Short coiled-coil protein (Scoc), Mus musculus

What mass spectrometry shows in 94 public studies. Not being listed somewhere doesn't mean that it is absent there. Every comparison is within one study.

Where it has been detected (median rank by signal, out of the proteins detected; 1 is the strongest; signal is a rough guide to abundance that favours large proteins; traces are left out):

somatosensory cortex  no. 95 of 250 (1 study)
hippocampal CA pyramidal cell layer  no. 1000 of 3800 (1 study)
neural progenitor cells  no. 1500 of 6300 (1 study)
Renca cells  no. 570 of 920 (1 study)
cardiac endothelial cells  no. 980 of 2100 (1 study)
iKras PDAC cells  no. 1500 of 5100 (1 study)
hippocampus  no. 2200 of 5500 (7 studies, 1100 to 4100)
skeletal muscle  no. 2600 of 7500 (2 studies, 1700 to 3400)
granulosa cells  no. 1700 of 3200 (1 study)
Hepa 1-6 cells  no. 2700 of 7800 (1 study)
embryonic fibroblasts  no. 2500 of 6400 (9 studies, middle half 2100 to 4200)
neural stem cells  no. 2000 of 4000 (1 study)
small cell lung cancer cells  no. 2500 of 5700 (1 study)
hippocampal neurons  no. 3100 of 8000 (1 study)
pericytes  no. 2500 of 5000 (1 study)
cortex  no. 2300 of 4200 (1 study)
brain  no. 2700 of 5700 (14 studies, middle half 2100 to 3000)
mammary tumor cells  no. 1900 of 2700 (1 study)
cerebellum  no. 3000 of 6600 (3 studies, 2800 to 4900)
hypothalamus  no. 3100 of 6800 (2 studies, 3000 to 3200)
microglia  no. 2800 of 5500 (2 studies, 2400 to 3200)
corpus callosum  no. 2800 of 5100 (2 studies, 2100 to 3500)
primary myoblasts  no. 3100 of 6000 (1 study)
striatum  no. 3000 of 5700 (3 studies, 1700 to 3600)
glomerulus  no. 3400 of 7400 (2 studies, 2400 to 4500)
kidney medullary cells  no. 2600 of 4200 (1 study)
somites  no. 3600 of 7500 (1 study)
embryonic stem cells  no. 3300 of 6400 (5 studies, 2100 to 3900)
intestine  no. 3700 of 7800 (2 studies, 3000 to 4400)
cerebral cortex  no. 3500 of 6800 (3 studies, 2000 to 3600)
heart  no. 2900 of 4900 (4 studies, 2500 to 3400)
liver  no. 3700 of 7600 (4 studies, 2500 to 5400)
left atrium  no. 3100 of 5500 (1 study)
left ventricle  no. 3000 of 4900 (1 study)
right atrium  no. 3200 of 5500 (1 study)
cortico-hippocampal neurons  no. 2700 of 4000 (1 study)
anterior presomitic mesoderm  no. 3800 of 7500 (1 study)
right ventricle  no. 3200 of 5100 (1 study)
testis  no. 4200 of 8600 (1 study)
posterior presomitic mesoderm  no. 4000 of 7400 (1 study)
neocortex  no. 3400 of 5100 (1 study)
brown adipose tissue  no. 3700 of 6000 (2 studies, 3500 to 3900)
CD8+ T cells  no. 4100 of 7500 (2 studies, 3500 to 4700)
spleen  no. 4300 of 8100 (3 studies, 1400 to 4600)
spermatocytes  no. 4100 of 7000 (1 study)
embryonic cerebral cortex  no. 3900 of 6200 (2 studies, 3600 to 4200)
cytotoxic T cells  no. 4000 of 6600 (1 study)
mIMCD3 cells  no. 3700 of 5400 (1 study)
lung fibroblasts  no. 4300 of 7100 (1 study)
pancreatic cancer cells  no. 4300 of 7100 (1 study)
T cells  no. 4400 of 7400 (1 study)
lung  no. 4700 of 8200 (4 studies, 2200 to 5800)
gonadal white adipocytes  no. 4800 of 7600 (1 study)
stomach  no. 5300 of 8000 (2 studies, 5200 to 5500)
blood progenitor cells  no. 5700 of 8300 (1 study)

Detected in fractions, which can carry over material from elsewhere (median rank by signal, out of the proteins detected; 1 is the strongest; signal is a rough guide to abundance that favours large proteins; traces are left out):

cortical neuron neurites, neurites  no. 550 of 4500 (1 study)
cortical neuron soma, soma  no. 880 of 5800 (1 study)

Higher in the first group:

immortalized bone-marrow-derived macrophages from mice | Pam3CSK4 priming then transfected Kdo2-lipid A vs untreated | 2x (n=3)
immortalized bone-marrow-derived macrophages from mice | Pam3CSK4 priming then transfected lipid IVa vs untreated | 2.5x (n=3)

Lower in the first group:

mouse embryonic fibroblasts with wild-type eIF2α (S/S) | 200 nM halofuginone (5 h) vs untreated, in eIF2α S/S cells | 1.6x (n=2)
mouse embryonic stem cells (E14TG2a) differentiated towards epiblast-like cells | 72 h of epiblast-like cell induction vs untreated | 1.6x (n=4)
spleen of C57BL/6J mice | 4 weeks vs 1 week of age | 1.6x (n=10)

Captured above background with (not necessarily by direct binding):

immunoprecipitates from brain hemispheres of newborn (P0) mice | anti-MYT1L pull-down vs IgG control, in wild-type mice | quantified only in WT MYT1L IP (n=3)
immunoprecipitates from brain hemispheres of newborn (P0) mice | anti-MYT1L pull-down vs IgG control, in heterozygous Myt1l mutant mice | quantified only in HET MYT1L IP (n=3)
biotin-phenol proximity-labeled streptavidin pull-downs from AAV-infected primary mouse cortical neurons | APEX2-CDK3 proximity labeling vs control AAV | 4.4x (n=3)

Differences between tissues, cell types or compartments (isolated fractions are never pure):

Mus musculus | brain capillary fraction vs whole brain lysate | 2.4x lower (n=4)
Mus musculus | isolated brain endothelial cells vs full brain tissue | 4.4x lower (n=4)
Mus musculus | cerebellum vs frontal cortex | 1.8x higher (n=8)